== E3 ubiquitin-protein ligase TRIM21 (TRIM21), Homo sapiens (entries 1 to 295 of 591) ==

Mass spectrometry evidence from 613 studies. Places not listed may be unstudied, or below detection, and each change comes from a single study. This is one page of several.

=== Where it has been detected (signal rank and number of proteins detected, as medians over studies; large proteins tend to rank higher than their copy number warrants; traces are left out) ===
cancer-associated fibroblasts — #1200 of 6700 (2 studies, 1100 to 1400)
MUTZ-3 cells — #980 of 4200 (1 study)
THP-1 cells (Homo sapiens with Mycobacterium marinum) — #860 of 3100 (1 study)
high-grade glioma — #1100 of 4600 (1 study)
pericytes — #1300 of 6500 (1 study)
blood — #960 of 3400 (1 study)
OECM-1 cells — #1400 of 6700 (1 study)
blood neutrophils — #1000 of 3800 (9 studies, middle half 880 to 1200)
HFFF2 cells (Homo sapiens with Human betaherpesvirus 5) — #1400 of 6800 (1 study)
reticulocytes — #590 of 1200 (1 study)
memory T cells — #1300 of 5500 (1 study)
synovial membrane — #1500 of 7000 (1 study)
microglia — #1600 of 7200 (1 study)
intermediate monocytes — #1200 of 4100 (1 study)
pericytes (Homo sapiens with Human immunodeficiency virus 1 with Severe acute respiratory syndrome coronavirus 2) — #1600 of 6500 (1 study)
naive T cells — #1400 of 5400 (1 study)
pericytes (Homo sapiens with Severe acute respiratory syndrome coronavirus 2) — #1600 of 6500 (1 study)
mesangial cells — #1700 of 6800 (1 study)
metastatic pancreatic ductal adenocarcinoma tumor — #1700 of 7000 (1 study)
iPSC-derived microglia — #1600 of 6500 (3 studies, 850 to 1700)
macrophages — #1300 of 3600 (2 studies, 1200 to 1300)
monocytes (Homo sapiens with Zika virus) — #1100 of 2800 (1 study)
mobilized peripheral blood CD34+ cells — #1900 of 8300 (1 study)
neutrophils — #1100 of 2900 (5 studies, 790 to 1500)
circulating osteoprogenitor cells — #1100 of 2900 (1 study)
CD4+CCR6+ T cells — #1500 of 5000 (1 study)
monocyte-derived macrophages — #1600 of 5700 (7 studies, 1300 to 2700)
induced regulatory T cells — #1300 of 3500 (1 study)
leukemic stem/progenitor cells — #1900 of 7800 (1 study)
BJ-5ta cells — #1700 of 6400 (1 study)
bone marrow reticulocytes — #920 of 1700 (1 study)
CD8+ T cells — #1200 of 2900 (1 study)
AsPC-1 cells — #1800 of 6700 (1 study)
THP-1 macrophages (Homo sapiens with Vaccinia virus) — #1900 of 7200 (1 study)
placenta barrier model — #1900 of 7000 (1 study)
CD34+ hematopoietic stem/progenitor cells — #1900 of 7000 (1 study)
dental pulp stem cells — #1500 of 4400 (1 study)
appendix — #1000 of 2000 (1 study)
CD4+ CAR-T cells — #1700 of 5100 (1 study)
CD4+ T cells — #2100 of 7700 (2 studies, 1500 to 2600)
gingival fibroblasts (Homo sapiens with Human alphaherpesvirus 1) — #1700 of 5200 (1 study)
OKF6/TERT1 cells — #1500 of 4100 (1 study)
AML blasts — #1800 of 5800 (2 studies, 1300 to 2300)
THP-1 macrophages — #1700 of 4800 (8 studies, middle half 1300 to 2000)
HFFF2 cells — #2000 of 6700 (1 study)
ML-2 cells — #1800 of 5800 (1 study)
lymphoma cell lines — #2300 of 9100 (1 study)
choroid plexus organoids — #1900 of 6300 (1 study)
pelvis — #1800 of 5400 (1 study)
kidney tubular epithelial cells — #2400 of 9200 (1 study)
pancreatic tumor — #2300 of 8200 (2 studies, 2200 to 2300)
THP-1 cells (Homo sapiens with Semliki Forest virus) — #1800 of 4900 (1 study)
liver metastasis — #2100 of 7000 (1 study)
vertebra — #1900 of 5700 (1 study)
LPS141 cells — #2100 of 6600 (1 study)
NCI-H929 cells — #2300 of 8500 (1 study)
platelets — #1500 of 3500 (4 studies, 890 to 2100)
CHME3 cells — #1600 of 3800 (1 study)
monocyte-derived mature dendritic cells — #1600 of 3900 (1 study)
A-498 cells — #2200 of 7400 (1 study)
bronchial epithelial cells — #1900 of 5500 (1 study)
iPSC-derived macrophages — #1700 of 4500 (4 studies, 1300 to 2300)
gingival crevicular fluid (Homo sapiens with microbial community) — #1300 of 2500 (1 study)
liver spheroids — #2000 of 5900 (1 study)
AML cells — #2000 of 5800 (4 studies, 1500 to 4000)
bronchial epithelial cells (Homo sapiens with Severe acute respiratory syndrome coronavirus 2) — #1900 of 5400 (1 study)
SNU-423 cells — #2100 of 6600 (1 study)
HFF-1 cells (Homo sapiens with Human betaherpesvirus 5) — #1900 of 5100 (1 study)
monocytes — #1400 of 2900 (4 studies, 1200 to 1600)
patient-derived tumoroids — #2200 of 6600 (1 study)
intestinal organoid monolayers (Homo sapiens with microbial community) — #2100 of 6300 (1 study)
MRC-5 cells — #2100 of 5900 (1 study)
Panc 10.05 cells — #2000 of 5500 (1 study)
MRC-5 cells (Homo sapiens with Simian adenovirus Y25 with Severe acute respiratory syndrome coronavirus 2) — #2100 of 5900 (1 study)
LM2 cells — #2300 of 7400 (1 study)
CD8+ CAR-T cells — #2200 of 6400 (1 study)
bronchial epithelial cells (Homo sapiens with Severe acute respiratory syndrome-related coronavirus) — #2000 of 5400 (1 study)
WI-38 cells — #1400 of 2500 (1 study)
Panc-1 cells — #2100 of 6200 (6 studies, 1400 to 2600)
cancer cell lines — #2200 of 6600 (1 study)
coronary artery smooth muscle cells — #1700 of 4000 (1 study)
mammary epithelial and breast cancer cell lines — #1800 of 4300 (1 study)
A549 cells (Homo sapiens with Influenza A virus) — #2500 of 8600 (3 studies, 1400 to 4600)
limbal epithelial stem cells — #1800 of 4100 (1 study)
Kasumi-1 cells — #1800 of 4200 (1 study)
peripheral blood mononuclear cells — #2200 of 6100 (4 studies, 1900 to 2400)
NB4 cells — #1700 of 3800 (1 study)
MOLM-13 cells — #2100 of 5800 (3 studies, 1700 to 2800)
coronary artery endothelial cells — #1900 of 4800 (2 studies, 1700 to 2100)
blood platelets — #1700 of 3700 (2 studies, 1400 to 2000)
OCI-Ly1 cells — #2500 of 7900 (1 study)
HFFF-TERT fibroblasts (Homo sapiens with Human betaherpesvirus 5) — #2300 of 7000 (2 studies, 1800 to 2800)
BT40 cells — #1900 of 4600 (1 study)
DLD-1 cells — #2100 of 5600 (6 studies, 1800 to 3600)
thymus — #1600 of 3100 (1 study)
bone marrow plasma cells — #2200 of 5900 (1 study)
mesenchymal stem cells — #2400 of 6900 (2 studies, 2100 to 2700)
thoracic aorta — #2400 of 6800 (1 study)
mature monocyte-derived dendritic cells — #1800 of 3800 (1 study)
breast tumor — #1900 of 4500 (4 studies, 1100 to 3200)
endothelial cells — #1900 of 4300 (1 study)
EA.hy926 cells — #2600 of 7900 (2 studies, 2400 to 2800)
activated CD4+ T cells — #1700 of 3400 (1 study)
pelvis bone marrow — #2200 of 5500 (1 study)
HEL cells — #2200 of 5500 (1 study)
N/TERT keratinocytes — #2000 of 4700 (1 study)
HFF-1 cells — #2500 of 7200 (2 studies, 1500 to 3500)
HCA2 fibroblasts — #1300 of 2000 (1 study)
vertebra bone marrow — #2200 of 5400 (1 study)
tumor pericytes — #2200 of 5600 (1 study)
brain microvascular endothelial cells — #2100 of 4900 (5 studies, 2000 to 2600)
Hs 578T cells — #2200 of 5500 (1 study)
skin-derived mast cells — #1900 of 4100 (1 study)
T cells — #2000 of 4200 (4 studies, 1200 to 2500)
JJN-3 cells — #2800 of 8400 (1 study)
head and neck squamous cell carcinoma tumor — #2900 of 9200 (1 study)
epithelium overlying fibroblastic foci — #1500 of 2500 (1 study)
THP-1 cells — #2300 of 5500 (14 studies, middle half 1300 to 2600)
T2 cells — #2100 of 4700 (1 study)
SCaBER cells — #2200 of 5400 (1 study)
T24 cells — #2300 of 5700 (3 studies, 860 to 2400)
lung endothelial cells — #2800 of 8500 (1 study)
TEX cells — #2500 of 6800 (1 study)
iPSC-derived neurons — #2800 of 8200 (2 studies, 1800 to 3800)
mature monocyte-derived dendritic cells (Homo sapiens with human herpesvirus 1) — #1900 of 3800 (1 study)
peripheral blood AML blasts — #2300 of 5500 (1 study)
LM3 cells — #2300 of 5300 (1 study)
cardiac endothelial cells — #2800 of 8400 (1 study)
SW1463 cells — #2900 of 8600 (1 study)
tonsil — #2200 of 5000 (1 study)
U1 cells (Homo sapiens with Human immunodeficiency virus 1) — #2500 of 6400 (1 study)
nasal mucosa — #2000 of 4000 (1 study)
HT-29 cells — #2900 of 8300 (4 studies, 2500 to 3400)
H4 cells — #2200 of 5100 (1 study)
pancreatic stellate cells — #2000 of 4200 (1 study)
hCMEC/D3 cells — #2300 of 5500 (2 studies, 1300 to 3400)
lung — #2400 of 5800 (5 studies, 850 to 2900)
LS1034 cells — #2800 of 7900 (1 study)
iPSC-derived astrocytes (Homo sapiens with JC polyomavirus) — #2800 of 7600 (1 study)
A549 cells (Homo sapiens with Influenza B virus) — #2300 of 5300 (1 study)
proximal tubular epithelial cells — #2600 of 6400 (1 study)
NCI-H292 cells — #2500 of 6000 (1 study)
ovarian clear cell carcinoma cells — #2500 of 6100 (1 study)
induced neurons — #2800 of 7600 (3 studies, 2700 to 4600)
skin — #2300 of 5000 (4 studies, 2200 to 3500)
cholangiocytes — #2800 of 7500 (1 study)
fibroblasts (Homo sapiens with Human betaherpesvirus 5) — #2700 of 6900 (1 study)
transplanted colon organoids — #2200 of 4700 (1 study)
kidney endothelial cells — #3000 of 8500 (1 study)
alveolar type 2 epithelial cells — #1700 of 2600 (1 study)
sperm — #2700 of 6800 (2 studies, 2200 to 3200)
TIG-3 cells — #2700 of 6700 (1 study)
BLM cells — #2900 of 7700 (1 study)
SK-MEL-2 cells — #2600 of 6600 (1 study)
meibomian gland carcinoma cells — #2000 of 3800 (1 study)
MV4-11 cells — #2700 of 7000 (4 studies, 2400 to 4400)
PSN1 cells — #3100 of 8900 (1 study)
colon goblet cells — #2700 of 6800 (1 study)
KGN cells — #2200 of 4600 (2 studies)
keratinocytes — #2200 of 4200 (3 studies, 1300 to 2400)
skull — #2200 of 4200 (2 studies, 2100 to 2200)
monocyte-derived mature dendritic cells (Homo sapiens with Human alphaherpesvirus 2) — #2100 of 3900 (1 study)
colorectal adenoma — #2400 of 5200 (2 studies, 2100 to 2700)
aortic valve — #2100 of 3800 (1 study)
chronic lymphocytic leukemia cells — #2100 of 4000 (2 studies, 2000 to 2300)
HCCLM3 cells — #2600 of 5800 (1 study)
esophagus — #2600 of 5900 (2 studies, 1100 to 4100)
BJ fibroblasts — #1700 of 2500 (1 study)
U2OS cells — #2800 of 6600 (11 studies, middle half 2300 to 3400)
SUM159PT cells — #2700 of 6400 (3 studies, 2100 to 2900)
fibroblasts — #2900 of 7300 (3 studies, 2000 to 3000)
subcutaneous adipose tissue — #2100 of 3900 (1 study)
mature monocyte-derived dendritic cells (Homo sapiens with human herpesvirus 2) — #2100 of 3800 (1 study)
tear fluid — #1900 of 3100 (3 studies, 1300 to 2000)
OCI-AML2 cells — #2700 of 6100 (1 study)
hTERT RPE-1 cells — #3000 of 7800 (2 studies, 2000 to 4100)
melanoma — #3000 of 7400 (2 studies, 2800 to 3200)
Mono-Mac-6 cells — #2700 of 6000 (1 study)
MEG-01 cells — #3000 of 7300 (2 studies, 2300 to 3700)
HUVEC — #2800 of 6500 (5 studies, 1800 to 3700)
endothelial colony forming cells — #3200 of 8300 (1 study)
placenta — #1800 of 2500 (1 study)
fibroblasts (Homo sapiens with Murine respirovirus) — #3000 of 7300 (1 study)
conventional CD4+ T cells — #1900 of 3000 (1 study)
A431 cells — #3100 of 7900 (1 study)
AGS cells — #2500 of 5300 (3 studies, 2500 to 2700)
low-density neutrophils — #2000 of 3200 (1 study)
MDA-MB-231-LM2 cells — #2600 of 5600 (1 study)
granulosa cells — #2700 of 5700 (1 study)
peripheral blood leukemia cells — #2600 of 5600 (3 studies, 2400 to 3800)
SD-1 cells — #2700 of 5700 (1 study)
iPSC-derived astrocytes — #2900 of 6900 (2 studies, 2000 to 3900)
Ramos cells — #2900 of 6700 (2 studies, 2800 to 3000)
HaCaT cells — #3000 of 7100 (4 studies, 2100 to 4200)
hematopoietic stem cells — #2100 of 3500 (1 study)
brain endothelial cells — #3300 of 8500 (1 study)
blood outgrowth endothelial cells — #3300 of 8300 (1 study)
BT-549 cells — #3000 of 7000 (3 studies, 1800 to 4500)
colon — #2400 of 4400 (6 studies, 1100 to 3000)
NCI-H1568 cells — #3000 of 7200 (1 study)
valve interstitial cells — #3100 of 7600 (1 study)
colon submucosa/wall — #2000 of 3000 (1 study)
monocyte-derived mature dendritic cells (Homo sapiens with Human alphaherpesvirus 1) — #2200 of 3900 (1 study)
liver endothelial cells — #3300 of 8400 (1 study)
MCF10A cells — #3100 of 7200 (5 studies, 1300 to 4900)
MDA-MB-231 cells — #2900 of 6400 (14 studies, middle half 2600 to 3500)
regulatory T cells — #2000 of 3100 (1 study)
iPSC-derived myoblasts — #2700 of 5700 (1 study)
GAMG cells — #3000 of 7000 (2 studies, 2200 to 3900)
epidermis of skin equivalent — #2200 of 3700 (1 study)
skin organoid epidermis — #3100 of 7100 (1 study)
KMS-34 cells — #2500 of 4700 (1 study)
Huh7 cells (Homo sapiens with Severe acute respiratory syndrome coronavirus 2) — #2400 of 4200 (1 study)
JeKo-1 cells — #2700 of 5500 (1 study)
SK-MEL-28 cells — #3800 of 11000 (1 study)
lung microvascular endothelial cells — #2500 of 4600 (1 study)
SNU-C5 cells (Homo sapiens with Escherichia coli) — #3500 of 9100 (1 study)
CD3+ T cells — #2000 of 3100 (1 study)
SKM-1 cells — #2800 of 6000 (1 study)
liver sinusoidal endothelial cells — #3000 of 6800 (1 study)
Jurkat cells — #3100 of 7100 (10 studies, middle half 2700 to 4100)
pleura — #2700 of 5500 (1 study)
A2780 cells — #3200 of 7300 (1 study)
colorectal tumor — #2600 of 5100 (4 studies, 1800 to 3200)
HL-60 cells — #2800 of 5700 (3 studies, 2600 to 2900)
dermal microvascular endothelial cells — #3000 of 6700 (2 studies, 2400 to 3700)
primary hepatocytes — #2700 of 5400 (2 studies, 2500 to 3000)
OCI cells — #2000 of 2900 (1 study)
tumor — #2900 of 6200 (1 study)
HT-1080 cells — #2700 of 5000 (5 studies, 2200 to 3500)
cervical squamous cell carcinoma cells — #3000 of 6300 (1 study)
HFFF-TERT fibroblasts — #3100 of 6900 (2 studies, 3000 to 3200)
bronchoalveolar lavage fluid — #2500 of 4600 (1 study)
A549 cells — #3200 of 7200 (17 studies, middle half 2300 to 3500)
SNU-C5 cells — #3300 of 8000 (1 study)
SW1990 cells — #3100 of 7000 (1 study)
endometrium — #2400 of 4000 (1 study)
breast — #3100 of 6600 (2 studies, 2900 to 3200)
NCI-H1975 cells — #3400 of 7900 (1 study)
A549 cells (Homo sapiens with Severe acute respiratory syndrome coronavirus 2) — #2900 of 6000 (2 studies, 2500 to 3300)
MM.1S cells — #3000 of 6400 (6 studies, 2500 to 3500)
OCI-AML3 cells — #2900 of 6000 (1 study)
ovarian tumor — #3200 of 7300 (3 studies, 2600 to 3400)
pancreatic cancer cells — #3200 of 7000 (2 studies, 2800 to 3500)
EOL-1 cells — #2900 of 5900 (1 study)
PLB-985 cells — #2900 of 5900 (1 study)
MM6 cells — #2900 of 5900 (1 study)
dermal fibroblasts — #2900 of 5800 (6 studies, 2300 to 4100)
HUVEC-CS cells — #2900 of 5900 (1 study)
aortic smooth muscle cells — #2800 of 5300 (1 study)
glioblastoma cells — #3300 of 7200 (3 studies, 2800 to 4200)
kidney tubulointerstitium — #3200 of 6800 (1 study)
foreskin fibroblasts — #3300 of 7200 (1 study)
SIG-M5 cells — #2900 of 5800 (1 study)
olfactory mucosa — #2200 of 3300 (1 study)
RPMI-8226 cells — #3000 of 6200 (2 studies, 3000 to 3100)
ileum — #2300 of 3500 (1 study)
myotubes — #2700 of 4800 (1 study)
fibroblasts (Homo sapiens with human cytomegalovirus) — #3200 of 6600 (1 study)
skin fibroblasts — #2800 of 5100 (4 studies, 2500 to 3400)
H226 cells — #2200 of 3100 (1 study)
adrenal gland — #3100 of 6300 (3 studies, 2000 to 4200)
TT cells — #3600 of 8100 (1 study)
aortic endothelial cells — #3100 of 6100 (2 studies, 2500 to 3700)
U937 cells — #3000 of 5800 (5 studies, 2700 to 3400)
skeletal muscle myotubes — #2400 of 3600 (1 study)
HFFF-TERT fibroblasts (Homo sapiens with Vaccinia virus) — #3300 of 6900 (2 studies, 3100 to 3500)
lung tumor — #3300 of 6800 (2 studies, 2200 to 4400)
SK-MEL-147 cells — #3600 of 8000 (1 study)
LS180 cells — #4200 of 11000 (1 study)
pancreatic duct-like organoids — #2800 of 5000 (2 studies, 2100 to 3500)
ARPE-19 cells — #3300 of 6600 (2 studies, 2100 to 4400)
RC-K8 cells — #3600 of 7800 (1 study)
EGI-1 cells — #3100 of 5800 (1 study)
stratum corneum — #2400 of 3500 (1 study)
colon mucosa — #2500 of 4000 (2 studies, 2000 to 3100)
NCI-H2030 cells — #3000 of 5600 (2 studies, 2700 to 3300)
LS174T cells — #2400 of 3500 (1 study)
RCC4 cells — #3200 of 6300 (1 study)
RS4;11 cells — #3100 of 5800 (1 study)
giant cell tumor of bone cells — #3400 of 7000 (1 study)
KG-1a cells — #3200 of 6000 (1 study)
umbilical vein endothelial cells — #3200 of 5900 (3 studies, 1100 to 3200)
dermal lymphatic endothelial cells — #2800 of 4600 (1 study)
skin tumor — #3300 of 6500 (1 study)
HMy2.C1R cells — #3600 of 7700 (1 study)
Hep3B2.1-7 cells — #3400 of 6600 (1 study)
carotid atherosclerotic plaque — #2800 of 4400 (1 study)
Burkitt lymphoma tumor — #2900 of 4900 (1 study)
oral squamous cell carcinoma — #2800 of 4600 (1 study)
kidney — #2800 of 4500 (3 studies, 1600 to 3400)
BT-474 cells — #3500 of 7300 (2 studies, 2600 to 4500)
RKO cells — #3500 of 7000 (3 studies, 3300 to 4100)
pancreas — #3300 of 6300 (2 studies, 2400 to 4200)
skull bone marrow — #2700 of 4300 (1 study)